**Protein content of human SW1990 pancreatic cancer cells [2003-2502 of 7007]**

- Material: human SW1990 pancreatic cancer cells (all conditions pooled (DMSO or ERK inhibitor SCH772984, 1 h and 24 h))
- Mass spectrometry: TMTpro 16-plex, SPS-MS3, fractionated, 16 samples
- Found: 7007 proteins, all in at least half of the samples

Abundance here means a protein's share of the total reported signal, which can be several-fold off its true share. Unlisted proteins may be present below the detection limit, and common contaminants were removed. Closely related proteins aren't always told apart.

- ABI1 | 66 ppm
- PFDN2 | 66 ppm
- DYSF | 66 ppm
- MELTF | 66 ppm
- ATAD1 | 66 ppm
- SKIC3 | 66 ppm
- GOLIM4 | 66 ppm
- GORASP2 | 66 ppm
- GMDS | 66 ppm
- CDK5RAP3 | 66 ppm
- TUBB6 | 66 ppm
- NMI | 66 ppm
- RBM8A | 66 ppm
- EMG1 | 66 ppm
- LSM6 | 66 ppm
- PALM2AKAP2 | 65 ppm
- POLR1G | 65 ppm
- RPL35A | 65 ppm
- PSMB9 | 65 ppm
- MMS19 | 65 ppm
- KNTC1 | 65 ppm
- CSNK2B | 65 ppm
- TPD52 | 65 ppm
- ARHGAP35 | 65 ppm
- SCARB2 | 65 ppm
- USP15 | 65 ppm
- PYM1 | 65 ppm
- PSMF1 | 65 ppm
- MRPL58 | 65 ppm
- IPO11 | 65 ppm
- CLPB | 65 ppm
- TNS4 | 65 ppm
- ARF4 | 65 ppm
- MRPL45 | 64 ppm
- FAM136A | 64 ppm
- IQGAP3 | 64 ppm
- SRP19 | 64 ppm
- CDK12 | 64 ppm
- LYPLA1 | 64 ppm
- TNS1 | 64 ppm
- AKAP13 | 64 ppm
- AQR | 64 ppm
- RRAS2 | 64 ppm
- BRK1 | 64 ppm
- ICE2 | 64 ppm
- TUBGCP3 | 64 ppm
- HECTD3 | 64 ppm
- SCAF8 | 64 ppm
- ARAP1 | 64 ppm
- SLC25A12 | 64 ppm
- NOP14 | 64 ppm
- RTF2 | 63 ppm
- AKAP8 | 63 ppm
- SEPHS1 | 63 ppm
- PYCR2 | 63 ppm
- NR3C1 | 63 ppm
- IK | 63 ppm
- NUP188 | 63 ppm
- CIAO1 | 63 ppm
- YKT6 | 63 ppm
- UBAP2 | 63 ppm
- LNPEP | 63 ppm
- GIPC1 | 63 ppm
- SLC4A1AP | 63 ppm
- RNF114 | 63 ppm
- ALDH4A1 | 63 ppm
- POLR2H | 63 ppm
- S100A14 | 63 ppm
- TRIM47 | 63 ppm
- CDH11 | 63 ppm
- B3GAT3 | 63 ppm
- KDM1A | 63 ppm
- ARAF | 63 ppm
- CPSF1 | 63 ppm
- USP36 | 63 ppm
- SLC25A10 | 62 ppm
- MRPL44 | 62 ppm
- CLIC3 | 62 ppm
- HPCAL1/HPCA | 62 ppm
- RBM15 | 62 ppm
- STK38 | 62 ppm
- WDR5 | 62 ppm
- COL6A1 | 62 ppm
- RASAL2 | 62 ppm
- WDR82 | 62 ppm
- AFAP1 | 62 ppm
- INPP1 | 62 ppm
- SLC30A1 | 62 ppm
- RFC2 | 62 ppm
- UFD1 | 62 ppm
- AHCTF1 | 62 ppm
- WDR26 | 62 ppm
- EIF2B3 | 62 ppm
- FAT1 | 62 ppm
- NCAPG2 | 62 ppm
- RHOG | 61 ppm
- DRG1 | 61 ppm
- COG4 | 61 ppm
- ALDH1L2 | 61 ppm
- MAD1L1 | 61 ppm
- CMBL | 61 ppm
- EXOC4 | 61 ppm
- KIF15 | 61 ppm
- SUSD2 | 61 ppm
- PUM1 | 61 ppm
- EP300 | 61 ppm
- ACAA2 | 61 ppm
- IL1RN | 61 ppm
- MRE11 | 61 ppm
- MRPL39 | 60 ppm
- PMPCA | 60 ppm
- PRKAA1 | 60 ppm
- EHBP1 | 60 ppm
- LDLR | 60 ppm
- RAB35 | 60 ppm
- AFDN | 60 ppm
- COA3 | 60 ppm
- DHX36 | 60 ppm
- MRPL15 | 60 ppm
- PRPF31 | 60 ppm
- APOL2 | 60 ppm
- GPATCH8 | 60 ppm
- POLR1E | 60 ppm
- RIC8A | 60 ppm
- OGA | 60 ppm
- IVD | 60 ppm
- H1-0 | 60 ppm
- MAP2K3 | 59 ppm
- PPFIA1 | 59 ppm
- PI4KA | 59 ppm
- CENPO | 59 ppm
- IFIH1 | 59 ppm
- NAA25 | 59 ppm
- PKN2 | 59 ppm
- ILKAP | 59 ppm
- LACTB2 | 59 ppm
- MGST3 | 59 ppm
- NUDCD3 | 59 ppm
- TRNT1 | 59 ppm
- CAP2 | 59 ppm
- PHLDB1 | 59 ppm
- ARHGAP30 | 59 ppm
- DUSP3 | 59 ppm
- CD2BP2 | 59 ppm
- NELFA | 59 ppm
- FKBP5 | 59 ppm
- YTHDF3 | 59 ppm
- PDPR | 59 ppm
- CDC73 | 59 ppm
- CDC23 | 59 ppm
- DAZAP1 | 59 ppm
- BCAR3 | 59 ppm
- NHLRC2 | 58 ppm
- DIDO1 | 58 ppm
- HSDL2 | 58 ppm
- RMDN1 | 58 ppm
- THOC2 | 58 ppm
- NDUFA13 | 58 ppm
- SEPTIN8 | 58 ppm
- OPTN | 58 ppm
- GALK1 | 58 ppm
- CPOX | 58 ppm
- STT3B | 58 ppm
- RAP1A | 58 ppm
- KRI1 | 58 ppm
- YAP1 | 58 ppm
- NDUFA4 | 58 ppm
- SEH1L | 58 ppm
- FN1 | 58 ppm
- SEC23B | 58 ppm
- SMCHD1 | 58 ppm
- SOAT1 | 58 ppm
- MRPL47 | 58 ppm
- SCYL1 | 58 ppm
- PTGES2 | 58 ppm
- SP100 | 58 ppm
- PDLIM2 | 58 ppm
- TIMM9 | 58 ppm
- PPIL1 | 58 ppm
- ITPRID2 | 58 ppm
- RRP1B | 57 ppm
- ZC3H7A | 57 ppm
- STRN | 57 ppm
- AP2S1 | 57 ppm
- TMX2 | 57 ppm
- EXOC7 | 57 ppm
- MRPS9 | 57 ppm
- SP1 | 57 ppm
- STAT6 | 57 ppm
- CRELD2 | 57 ppm
- GSPT2 | 57 ppm
- MRPL43 | 57 ppm
- CRK | 57 ppm
- BUD31 | 57 ppm
- ATP5MG | 57 ppm
- MRPS34 | 57 ppm
- YTHDF1 | 57 ppm
- ABCF3 | 57 ppm
- NELFB | 57 ppm
- POLR1B | 57 ppm
- EXOSC3 | 57 ppm
- IWS1 | 57 ppm
- PARD3 | 57 ppm
- TSPO | 56 ppm
- DCUN1D1 | 56 ppm
- PIGT | 56 ppm
- NDUFS2 | 56 ppm
- EXPH5 | 56 ppm
- CD74 | 56 ppm
- AGK | 56 ppm
- HEXB | 56 ppm
- HEBP2 | 56 ppm
- RPL27 | 56 ppm
- IMPA1 | 56 ppm
- COG1 | 56 ppm
- ZMYND8 | 56 ppm
- MME | 56 ppm
- APP | 56 ppm
- HEXIM1 | 56 ppm
- RTN3 | 56 ppm
- BPNT2 | 56 ppm
- SPR | 56 ppm
- ACSL4 | 56 ppm
- UBR2 | 56 ppm
- STAT2 | 56 ppm
- DOCK7 | 56 ppm
- MYO1D | 56 ppm
- ATP2B4 | 56 ppm
- GSK3B | 56 ppm
- NDUFA10 | 55 ppm
- REPS1 | 55 ppm
- SIN3A | 55 ppm
- KYAT3 | 55 ppm
- GPKOW | 55 ppm
- CNOT10 | 55 ppm
- IMPDH1 | 55 ppm
- ACY1 | 55 ppm
- ADA | 55 ppm
- OASL | 55 ppm
- INTS13 | 55 ppm
- SUN2 | 55 ppm
- STING1 | 55 ppm
- CAMK2D | 55 ppm
- CTR9 | 55 ppm
- SZRD1 | 55 ppm
- HAGH | 55 ppm
- POLA1 | 55 ppm
- DNTTIP2 | 55 ppm
- HMGB2 | 55 ppm
- RRP1 | 55 ppm
- RHOT2 | 55 ppm
- PALS2 | 55 ppm
- MRPL19 | 54 ppm
- AATF | 54 ppm
- BAZ1B | 54 ppm
- SHMT1 | 54 ppm
- SCAF1 | 54 ppm
- NT5DC1 | 54 ppm
- GOPC | 54 ppm
- MRPS31 | 54 ppm
- RBBP4 | 54 ppm
- GNB2 | 54 ppm
- KIF2C | 54 ppm
- TPMT | 54 ppm
- ALDH3A2 | 54 ppm
- KIF13B | 54 ppm
- ELMO2 | 54 ppm
- IST1 | 54 ppm
- LSM8 | 54 ppm
- ZNF622 | 54 ppm
- COASY | 54 ppm
- WASF2 | 54 ppm
- MMUT | 54 ppm
- RPL26/RPL26L1 | 54 ppm
- LARP4B | 54 ppm
- PLEKHA5 | 54 ppm
- PDCD10 | 53 ppm
- ASAP1 | 53 ppm
- NDC80 | 53 ppm
- UBXN7 | 53 ppm
- ATRX | 53 ppm
- IKBIP | 53 ppm
- RPS16 | 53 ppm
- THOC3 | 53 ppm
- NADK2 | 53 ppm
- PIN4 | 53 ppm
- PURA | 53 ppm
- CMPK2 | 53 ppm
- CWC22 | 53 ppm
- AFAP1L2 | 53 ppm
- TRMT6 | 53 ppm
- FMNL2 | 53 ppm
- MPST | 53 ppm
- RFC5 | 53 ppm
- SEL1L | 53 ppm
- SEC24A | 53 ppm
- NCOR1 | 53 ppm
- NDUFS8 | 53 ppm
- CHCHD2/CHCHD2P9 | 53 ppm
- C3 | 53 ppm
- ATAD2 | 53 ppm
- SCCPDH | 52 ppm
- BOD1L1 | 52 ppm
- TACC3 | 52 ppm
- GOLGA2 | 52 ppm
- COG3 | 52 ppm
- PELP1 | 52 ppm
- ESF1 | 52 ppm
- ANO1 | 52 ppm
- UBL4A | 52 ppm
- SRA1 | 52 ppm
- GCSH | 52 ppm
- ERAP2 | 52 ppm
- RBM22 | 52 ppm
- RIPOR1 | 52 ppm
- SFXN3 | 52 ppm
- STOML2 | 52 ppm
- ABHD16A | 52 ppm
- INPPL1 | 52 ppm
- ECE1 | 51 ppm
- ATM | 51 ppm
- M6PR | 51 ppm
- CALB1 | 51 ppm
- TMED7 | 51 ppm
- AP3M1 | 51 ppm
- TSR1 | 51 ppm
- DNPH1 | 51 ppm
- DNAJC11 | 51 ppm
- PHC2 | 51 ppm
- MON2 | 51 ppm
- TBRG4 | 51 ppm
- KEAP1 | 51 ppm
- CCDC93 | 51 ppm
- FLYWCH2 | 51 ppm
- MBOAT2 | 51 ppm
- EMC1 | 51 ppm
- MFF | 51 ppm
- AP1S1 | 51 ppm
- SSH3 | 51 ppm
- TLN2 | 50 ppm
- UFSP2 | 50 ppm
- CDKN2AIP | 50 ppm
- SNX2 | 50 ppm
- CPPED1 | 50 ppm
- AGO2 | 50 ppm
- MKI67 | 50 ppm
- MRPS15 | 50 ppm
- VAMP3 | 50 ppm
- SH2D4A | 50 ppm
- MGLL | 50 ppm
- NUP85 | 50 ppm
- AKAP1 | 50 ppm
- TSNAX | 50 ppm
- PCDH1 | 50 ppm
- WDR46 | 50 ppm
- SMARCB1 | 50 ppm
- PPP2R5E | 50 ppm
- MTCH2 | 50 ppm
- SMTN | 50 ppm
- VPS13C | 50 ppm
- SREK1 | 50 ppm
- NSUN5 | 50 ppm
- TBC1D15 | 49 ppm
- WDR75 | 49 ppm
- YARS2 | 49 ppm
- TMF1 | 49 ppm
- EIF4EBP1 | 49 ppm
- BMS1 | 49 ppm
- TUBGCP2 | 49 ppm
- STAG2 | 49 ppm
- RTF1 | 49 ppm
- MGST1 | 49 ppm
- KLC2 | 49 ppm
- LSG1 | 49 ppm
- CWC27 | 49 ppm
- NEDD8 | 49 ppm
- KGD4 | 49 ppm
- SLC39A14 | 49 ppm
- AK1 | 49 ppm
- ENSA | 49 ppm
- NDUFA2 | 49 ppm
- MRPS23 | 49 ppm
- VPS53 | 49 ppm
- PSMG2 | 49 ppm
- ARHGAP29 | 49 ppm
- MAPK3 | 49 ppm
- OSBPL8 | 49 ppm
- GAK | 49 ppm
- OTUD7B | 49 ppm
- GGA1 | 49 ppm
- PSMD9 | 49 ppm
- GOSR1 | 49 ppm
- PURB | 49 ppm
- NCOA5 | 48 ppm
- UQCRFS1/UQCRFS1P1 | 48 ppm
- RRP9 | 48 ppm
- ALDH1B1 | 48 ppm
- CDA | 48 ppm
- AFG2A | 48 ppm
- PHKB | 48 ppm
- LIN7C | 48 ppm
- TANC1 | 48 ppm
- GGH | 48 ppm
- NAA35 | 48 ppm
- UTP4 | 48 ppm
- KDM4B | 48 ppm
- PUS7 | 48 ppm
- CCDC22 | 48 ppm
- PPP1R10 | 48 ppm
- EXOSC8 | 48 ppm
- HERC4 | 48 ppm
- ADISSP | 48 ppm
- CDK13 | 48 ppm
- NIPSNAP3A | 48 ppm
- FKBP1A | 48 ppm
- GADD45GIP1 | 48 ppm
- TRMT1 | 48 ppm
- UBE2Z | 48 ppm
- NDUFS6 | 48 ppm
- HERC6 | 48 ppm
- MRPS35 | 48 ppm
- EXOC8 | 48 ppm
- STXBP3 | 47 ppm
- CMTR1 | 47 ppm
- DDX60L | 47 ppm
- CLPTM1 | 47 ppm
- GRN | 47 ppm
- GOLM1 | 47 ppm
- FAM107B | 47 ppm
- LCP1 | 47 ppm
- PDPK1/PDPK2P | 47 ppm
- SSR4 | 47 ppm
- KDM3B | 47 ppm
- PLEK2 | 47 ppm
- DCPS | 47 ppm
- NOL7 | 47 ppm
- NUB1 | 47 ppm
- GALNT7 | 47 ppm
- WAPL | 47 ppm
- NOP16 | 47 ppm
- GTF3C1 | 47 ppm
- PPP4R1 | 47 ppm
- EXOSC2 | 47 ppm
- CHM | 47 ppm
- MCFD2 | 47 ppm
- FANCI | 47 ppm
- LSM14B | 47 ppm
- ATP5F1D | 47 ppm
- ABRAXAS2 | 47 ppm
- MOB4 | 47 ppm
- PPIL4 | 47 ppm
- HRAS | 47 ppm
- PPP2R5C | 47 ppm
- POGLUT3 | 47 ppm
- WAC | 47 ppm
- PNPLA6 | 47 ppm
- AARSD1 | 47 ppm
- SURF6 | 47 ppm
- EXOC6B | 47 ppm
- POGZ | 47 ppm
- RPS6KA4 | 47 ppm
- GLB1 | 47 ppm
- CAV2 | 46 ppm
- ATP6AP1 | 46 ppm
- AAK1 | 46 ppm
- SRPK2 | 46 ppm
- RABGGTA | 46 ppm
- PAPOLA | 46 ppm
- UTP15 | 46 ppm
- SUN1 | 46 ppm
- ABCD3 | 46 ppm
- XRN1 | 46 ppm
- ACSS2 | 46 ppm
- RNMT | 46 ppm
- ALDH1L1 | 46 ppm
- ERBIN | 46 ppm
- RPE | 46 ppm
- MIDEAS | 46 ppm
- TBC1D23 | 46 ppm
- VTA1 | 46 ppm
- NUDT15 | 46 ppm
- TNFAIP2 | 46 ppm
- SRGAP2 | 46 ppm
- ASH2L | 46 ppm
- POLD2 | 46 ppm
- PUS1 | 46 ppm
- FBXO7 | 46 ppm
- GRSF1 | 46 ppm
- PRPSAP2 | 46 ppm
- SSBP1 | 46 ppm
- MYCBP | 46 ppm
- RBBP6 | 46 ppm
- LGALS9 | 46 ppm
- NLE1 | 46 ppm
- SUGP1 | 46 ppm
- CTTNBP2NL | 46 ppm
- TOX4 | 46 ppm
- OBI1 | 46 ppm
- LMAN1 | 46 ppm
- TACC1 | 46 ppm